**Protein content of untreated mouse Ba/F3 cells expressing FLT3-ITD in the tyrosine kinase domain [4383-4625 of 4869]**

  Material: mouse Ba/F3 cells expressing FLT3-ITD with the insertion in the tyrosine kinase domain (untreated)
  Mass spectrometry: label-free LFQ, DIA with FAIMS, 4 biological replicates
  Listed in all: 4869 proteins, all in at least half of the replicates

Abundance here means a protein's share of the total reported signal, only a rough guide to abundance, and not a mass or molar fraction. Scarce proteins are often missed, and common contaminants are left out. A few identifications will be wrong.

| Gene | Description | Amount (ppm) |
| --- | --- | --- |
| Epg5 | Ectopic P granules protein 5 homolog | 6.7 |
| Itgam | Integrin alpha-M | 6.7 |
| Pyroxd1 | Pyridine nucleotide-disulfide oxidoreductase domain-containing protein 1 | 6.7 |
| Ggps1 | Geranylgeranyl pyrophosphate synthase | 6.6 |
| Pex7 | Peroxisomal targeting signal 2 receptor | 6.6 |
| Pigg | Phosphatidylinositol glycan anchor biosynthesis, class G | 6.6 |
| Rprd1a | Regulation of nuclear pre-mRNA domain-containing protein 1A | 6.6 |
| Acox3 | Peroxisomal acyl-coenzyme A oxidase 3 | 6.6 |
| Wipi1 | WD repeat domain phosphoinositide-interacting protein 1 | 6.6 |
| Terf1 | Telomeric repeat-binding factor 1 | 6.6 |
| Uqcrh | Cytochrome b-c1 complex subunit 6, mitochondrial | 6.5 |
| Lonp2 | Lon protease homolog 2, peroxisomal | 6.5 |
| Phkb | Phosphorylase b kinase regulatory subunit beta | 6.5 |
| Kat2a | Histone acetyltransferase KAT2A | 6.5 |
| Txnrd3 | Thioredoxin reductase 3 | 6.5 |
| Tfeb | Transcription factor EB | 6.5 |
| Med22 | Mediator of RNA polymerase II transcription subunit 22 | 6.4 |
| Mtif2 | Translation initiation factor IF-2, mitochondrial | 6.4 |
| Iqsec1 | IQ motif and SEC7 domain-containing protein 1 | 6.4 |
| Naa40 | N-alpha-acetyltransferase 40 | 6.4 |
| Mtf2 | Metal-response element-binding transcription factor 2 | 6.4 |
| Rps6kb2 | Ribosomal protein S6 kinase beta-2 | 6.4 |
| Smug1 | Single-strand selective monofunctional uracil DNA glycosylase | 6.4 |
| Rps6kc1 | Ribosomal protein S6 kinase delta-1 | 6.4 |
| Ngrn | Neugrin | 6.4 |
| Dxo | Decapping and exoribonuclease protein | 6.3 |
| Pmf1 | Polyamine-modulated factor 1 | 6.3 |
| Ice1 | Little elongation complex subunit 1 | 6.3 |
| Amacr | Alpha-methylacyl-CoA racemase | 6.3 |
| Pign | GPI ethanolamine phosphate transferase 1 | 6.3 |
| Dzip3 | E3 ubiquitin-protein ligase DZIP3 | 6.3 |
| Gba2 | Non-lysosomal glucosylceramidase | 6.3 |
| Cfap298 | Cilia- and flagella-associated protein 298 | 6.3 |
| Pus3 | tRNA pseudouridine(38/39) synthase | 6.3 |
| Plekhf2 | Pleckstrin homology domain-containing family F member 2 | 6.3 |
| Siae | Sialate O-acetylesterase | 6.3 |
| Icam1 | Intercellular adhesion molecule 1 | 6.2 |
| Ccdc102a | Coiled-coil domain-containing protein 102A | 6.2 |
| Trappc14 | Trafficking protein particle complex subunit 14 | 6.2 |
| Scamp1 | Secretory carrier-associated membrane protein 1 | 6.2 |
| Bnip3l | BCL2/adenovirus E1B 19 kDa protein-interacting protein 3-like | 6.2 |
| Nfrkb | Nuclear factor related to kappa-B-binding protein | 6.2 |
| Acd | Adrenocortical dysplasia protein | 6.2 |
| Clasrp | CLK4-associating serine/arginine rich protein | 6.2 |
| Tbcc | Tubulin-specific chaperone C | 6.1 |
| Map4k5 | Mitogen-activated protein kinase kinase kinase kinase 5 | 6.1 |
| Lipe | Hormone-sensitive lipase | 6.1 |
| Vps37b | Vacuolar protein sorting-associated protein 37B | 6.1 |
| Znf654 | Zinc finger protein 654 | 6.1 |
| Usp45 | Ubiquitin carboxyl-terminal hydrolase 45 | 6.1 |
| Tbp/Tbpl2 | TATA-box-binding protein | 6.1 |
| Stard5 | StAR-related lipid transfer protein 5 | 6.1 |
| Edem2 | ER degradation-enhancing alpha-mannosidase-like protein 2 | 6.1 |
| Yju2 | Splicing factor YJU2 | 6.1 |
| Ppp4r3b | Serine/threonine-protein phosphatase 4 regulatory subunit 3B | 6.1 |
| Npat | Protein NPAT | 6.1 |
| Dcp1b | mRNA-decapping enzyme 1B | 6 |
| Pms2 | Mismatch repair endonuclease PMS2 | 6 |
| Bmi1 | Polycomb complex protein BMI-1 | 6 |
| Spdl1 | Protein Spindly | 6 |
| Atxn1 | Ataxin-1 | 6 |
| Cdkn2d | Cyclin-dependent kinase 4 inhibitor D | 6 |
| Znfx1 | NFX1-type zinc finger-containing protein 1 | 6 |
| Tmed3 | Transmembrane emp24 domain-containing protein 3 | 6 |
| Fastkd2 | FAST kinase domain-containing protein 2, mitochondrial | 6 |
| Q922M7 | Ashwin | 6 |
| Atn1 | Atrophin-1 | 6 |
| Q149G0 | UPF0561 protein C2orf68 homolog | 6 |
| Ppm1h | Protein phosphatase 1H | 6 |
| Nfatc1 | Nuclear factor of activated T-cells, cytoplasmic 1 | 6 |
| Tatdn2 | TatD DNase domain containing 2 | 6 |
| Sirt7 | NAD-dependent protein deacetylase sirtuin-7 | 6 |
| Zhx1 | Zinc fingers and homeoboxes protein 1 | 5.9 |
| Uqcc1 | Ubiquinol-cytochrome c reductase complex assembly factor 1 | 5.9 |
| Pank4 | 4'-phosphopantetheine phosphatase | 5.9 |
| Pex3 | Peroxisomal biogenesis factor 3 | 5.9 |
| Hmces | Abasic site processing protein HMCES | 5.8 |
| Mafk | Transcription factor MafK | 5.8 |
| Rapgef6 | Rap guanine nucleotide exchange factor (GEF) 6 | 5.8 |
| Gzf1 | GDNF-inducible zinc finger protein 1 | 5.8 |
| Tsen54 | tRNA-splicing endonuclease subunit Sen54 | 5.8 |
| L2hgdh | L-2-hydroxyglutarate dehydrogenase, mitochondrial | 5.8 |
| Use1 | Vesicle transport protein USE1 | 5.8 |
| Qpctl | Glutaminyl-peptide cyclotransferase-like protein | 5.8 |
| Naa38 | N-alpha-acetyltransferase 38, NatC auxiliary subunit | 5.8 |
| Mis12 | Protein MIS12 homolog | 5.7 |
| Dip2a | Disco-interacting protein 2 homolog A | 5.7 |
| Abitram | Protein Abitram | 5.7 |
| Tnfrsf26 | Tumor necrosis factor receptor superfamily member 26 | 5.7 |
| Grb7 | Growth factor receptor-bound protein 7 | 5.7 |
| Baz2a | Bromodomain adjacent to zinc finger domain protein 2A | 5.7 |
| Dmxl2 | DmX-like protein 2 | 5.6 |
| Resf1 | Retroelement silencing factor 1 | 5.6 |
| Tbc1d13 | TBC1 domain family member 13 | 5.6 |
| Sgo2a | Shugoshin 2A | 5.6 |
| Pdss2 | All trans-polyprenyl-diphosphate synthase PDSS2 | 5.6 |
| Agfg2 | Arf-GAP domain and FG repeat-containing protein 2 | 5.6 |
| Cic | Protein capicua homolog | 5.6 |
| Gsk3a | Glycogen synthase kinase-3 alpha | 5.6 |
| 2700097O09Rik | RIKEN cDNA 2700097O09 gene | 5.5 |
| Uvrag | UV radiation resistance-associated protein | 5.5 |
| Med18 | Mediator of RNA polymerase II transcription subunit 18 | 5.5 |
| Mrpl49 | Large ribosomal subunit protein mL49 | 5.5 |
| Fanca | Fanconi anemia group A protein homolog | 5.5 |
| Dennd3 | DENN domain-containing protein 3 | 5.5 |
| Gcc1 | GRIP and coiled-coil domain-containing protein 1 | 5.5 |
| Sp110 | Sp110 nuclear body protein | 5.4 |
| Gigyf1 | GRB10-interacting GYF protein 1 | 5.4 |
| Cutc | Copper homeostasis protein cutC homolog | 5.4 |
| Atg16l1 | Autophagy-related protein 16-1 | 5.4 |
| Slc1a4 | Neutral amino acid transporter A | 5.4 |
| Pgghg | Protein-glucosylgalactosylhydroxylysine glucosidase | 5.4 |
| Brpf1 | Peregrin | 5.4 |
| Znf24 | Zinc finger protein 24 | 5.4 |
| Spns1 | Protein spinster homolog 1 | 5.4 |
| Parp3 | Protein mono-ADP-ribosyltransferase PARP3 | 5.3 |
| Mgst2 | Microsomal glutathione S-transferase 2 | 5.3 |
| Nrde2 | Nuclear exosome regulator NRDE2 | 5.3 |
| Zfp644 | Zinc finger protein 644 | 5.3 |
| Cnot6 | CCR4-NOT transcription complex subunit 6 | 5.3 |
| Naa80 | N-alpha-acetyltransferase 80 | 5.3 |
| Nsun4 | 5-cytosine rRNA methyltransferase NSUN4 | 5.3 |
| Kbtbd4 | Kelch repeat and BTB domain-containing protein 4 | 5.3 |
| Ctu2 | Cytoplasmic tRNA 2-thiolation protein 2 | 5.3 |
| Bicd1 | Protein bicaudal D homolog 1 | 5.3 |
| Pex11b | Peroxisomal membrane protein 11B | 5.3 |
| Adissp | Adipose-secreted signaling protein | 5.2 |
| Zc3h7b | Zinc finger CCCH type containing 7B | 5.2 |
| Ube3b | Ubiquitin-protein ligase E3B | 5.2 |
| Gbp7 | Guanylate-binding protein 7 | 5.2 |
| Ttf1 | Transcription termination factor 1 | 5.2 |
| Piezo1 | Piezo-type mechanosensitive ion channel component 1 | 5.2 |
| Cir1 | Corepressor interacting with RBPJ 1 | 5.2 |
| Ndufa7 | NADH dehydrogenase [ubiquinone] 1 alpha subcomplex subunit 7 | 5.2 |
| Trim65 | E3 ubiquitin-protein ligase TRIM65 | 5.2 |
| Ino80b | INO80 complex subunit B | 5.2 |
| Rnpc3 | RNA-binding region-containing protein 3 | 5.1 |
| Telo2 | Telomere length regulation protein TEL2 homolog | 5.1 |
| Nudt8 | Mitochondrial coenzyme A diphosphatase NUDT8 | 5.1 |
| Phf2 | Lysine-specific demethylase PHF2 | 5 |
| Mgat1 | Alpha-1,3-mannosyl-glycoprotein 2-beta-N-acetylglucosaminyltransferase | 5 |
| Adam15 | Disintegrin and metalloproteinase domain-containing protein 15 | 5 |
| Ndc80 | Kinetochore protein NDC80 homolog | 5 |
| Tatdn3 | Putative deoxyribonuclease TATDN3 | 5 |
| Dennd6a | Protein DENND6A | 5 |
| Zcchc4 | rRNA N(6)-adenosine-methyltransferase ZCCHC4 | 5 |
| Map3k2 | Mitogen-activated protein kinase kinase kinase 2 | 5 |
| Tmem259 | Membralin | 5 |
| Frmd8 | FERM domain-containing protein 8 | 5 |
| Ubap1 | Ubiquitin-associated protein 1 | 5 |
| Mier1 | Mesoderm induction early response protein 1 | 5 |
| Cmtr2 | Cap-specific mRNA (nucleoside-2'-O-)-methyltransferase 2 | 5 |
| Rlim | E3 ubiquitin-protein ligase RLIM | 4.9 |
| Pclaf | PCNA-associated factor | 4.9 |
| Plekho2 | Pleckstrin homology domain-containing family O member 2 | 4.9 |
| Atp9b | Probable phospholipid-transporting ATPase IIB | 4.9 |
| Slmap | Sarcolemmal membrane-associated protein | 4.9 |
| Ccdc97 | Coiled-coil domain-containing protein 97 | 4.9 |
| Pex26 | Peroxisome assembly protein 26 | 4.8 |
| Zfc3h1 | Zinc finger, C3H1-type containing | 4.8 |
| Otub2 | Ubiquitin thioesterase OTUB2 | 4.8 |
| Cox7a2l | Cytochrome c oxidase subunit 7A2-like, mitochondrial | 4.8 |
| Triap1 | TP53-regulated inhibitor of apoptosis 1 | 4.8 |
| Gosr1 | Golgi SNAP receptor complex member 1 | 4.8 |
| Sirt1 | NAD-dependent protein deacetylase sirtuin-1 | 4.8 |
| Malsu1 | Mitochondrial assembly of ribosomal large subunit protein 1 | 4.8 |
| Cyth1 | Cytohesin-1 | 4.7 |
| Ikzf1 | DNA-binding protein Ikaros | 4.7 |
| Rpp38 | Ribonuclease P protein subunit p38 | 4.7 |
| Epb41l5 | Band 4.1-like protein 5 | 4.7 |
| Ganc | Neutral alpha-glucosidase C | 4.7 |
| Sos1 | Son of sevenless homolog 1 | 4.7 |
| Rnf149 | E3 ubiquitin-protein ligase RNF149 | 4.7 |
| Cnnm3 | Metal transporter CNNM3 | 4.7 |
| Kat6a | Histone acetyltransferase KAT6A | 4.7 |
| Xpo6 | Exportin-6 | 4.6 |
| Cst3 | Cystatin-C | 4.6 |
| Rmc1 | Regulator of MON1-CCZ1 complex | 4.6 |
| Tada3 | Transcriptional adapter 3 | 4.6 |
| Setdb1 | Histone-lysine N-methyltransferase SETDB1 | 4.6 |
| Atp23 | Mitochondrial inner membrane protease ATP23 homolog | 4.6 |
| Pisd | Phosphatidylserine decarboxylase proenzyme, mitochondrial | 4.6 |
| Abhd10 | Palmitoyl-protein thioesterase ABHD10, mitochondrial | 4.6 |
| Mmgt1 | ER membrane protein complex subunit 5 | 4.6 |
| Icmt | Protein-S-isoprenylcysteine O-methyltransferase | 4.6 |
| Aspm | Abnormal spindle-like microcephaly-associated protein homolog | 4.6 |
| Aar2 | Protein AAR2 homolog | 4.5 |
| Smg5 | Nonsense-mediated mRNA decay factor SMG5 | 4.5 |
| Tnip1 | TNFAIP3-interacting protein 1 | 4.5 |
| P2rx1 | P2X purinoceptor 1 | 4.5 |
| Elmo2 | Engulfment and cell motility protein 2 | 4.5 |
| Q8K207 | Uncharacterized protein C1orf21 homolog | 4.5 |
| Gabpb2 | GA-binding protein subunit beta-2 | 4.4 |
| Gmeb2 | Glucocorticoid modulatory element-binding protein 2 | 4.4 |
| Naa11 | N-alpha-acetyltransferase 11 | 4.4 |
| Hps5 | BLOC-2 complex member HPS5 | 4.4 |
| Gpr108 | Protein GPR108 | 4.4 |
| Hspbap1 | HSPB1-associated protein 1 | 4.4 |
| Phf14 | PHD finger protein 14 | 4.4 |
| Ocrl | Inositol polyphosphate 5-phosphatase OCRL | 4.4 |
| Nacc1 | Nucleus accumbens-associated protein 1 | 4.4 |
| Otud5 | OTU domain-containing protein 5 | 4.3 |
| Txndc11 | Thioredoxin domain-containing protein 11 | 4.3 |
| Gvin1 | Interferon-induced very large GTPase 1 | 4.3 |
| Abhd5 | 1-acylglycerol-3-phosphate O-acyltransferase ABHD5 | 4.3 |
| Tsc1 | Hamartin | 4.3 |
| Itgb3 | Integrin beta-3 | 4.3 |
| Def8 | Differentially expressed in FDCP 8 | 4.3 |
| Sin3b | Paired amphipathic helix protein Sin3b | 4.3 |
| Vps13b | Intermembrane lipid transfer protein VPS13B | 4.3 |
| Ncoa6 | Nuclear receptor coactivator 6 | 4.2 |
| Tti2 | TELO2-interacting protein 2 | 4.2 |
| Tango2 | Transport and Golgi organization 2 homolog | 4.2 |
| Smg7 | Nonsense-mediated mRNA decay factor SMG7 | 4.2 |
| Gk5 | Glycerol kinase 5 | 4.2 |
| Qsox2 | Sulfhydryl oxidase 2 | 4.2 |
| Sinhcaf | SIN3-HDAC complex-associated factor | 4.2 |
| Ubn2 | Ubinuclein-2 | 4.2 |
| Tmem97 | Sigma intracellular receptor 2 | 4.2 |
| Cblb | E3 ubiquitin-protein ligase CBL-B | 4.2 |
| Vps37a | Vacuolar protein sorting-associated protein 37A | 4.1 |
| Clcn5 | H(+)/Cl(-) exchange transporter 5 | 4.1 |
| Fdx2 | Ferredoxin-2, mitochondrial | 4.1 |
| Cryl1 | Lambda-crystallin homolog | 4.1 |
| Hlcs | Biotin--protein ligase | 4.1 |
| Cdk5 | Cyclin-dependent kinase 5 | 4.1 |
| Dnajb12 | DnaJ homolog subfamily B member 12 | 4.1 |
| Mlxip | MLX-interacting protein | 4.1 |
| Med13 | Mediator of RNA polymerase II transcription subunit 13 | 4.1 |
| Bclaf3 | BCLAF1 and THRAP3 family member 3 | 4 |
| Adam8 | Disintegrin and metalloproteinase domain-containing protein 8 | 4 |
| Sacs | Sacsin | 4 |
| Itgb7 | Integrin beta-7 | 4 |
| Fbxo3 | F-box only protein 3 | 4 |
| Tln2 | Talin-2 | 4 |
| Trabd | TraB domain-containing protein | 3.9 |
| Cdan1 | Codanin-1 | 3.9 |
| Cacul1 | CDK2-associated and cullin domain-containing protein 1 | 3.9 |
| Thap12 | 52 kDa repressor of the inhibitor of the protein kinase | 3.9 |
| Daxx | Death domain-associated protein 6 | 3.9 |
| Aldh7a1 | Alpha-aminoadipic semialdehyde dehydrogenase | 3.8 |
| Pik3cb | Phosphatidylinositol 4,5-bisphosphate 3-kinase catalytic subunit beta isoform | 3.8 |
| Trim27 | Zinc finger protein RFP | 3.8 |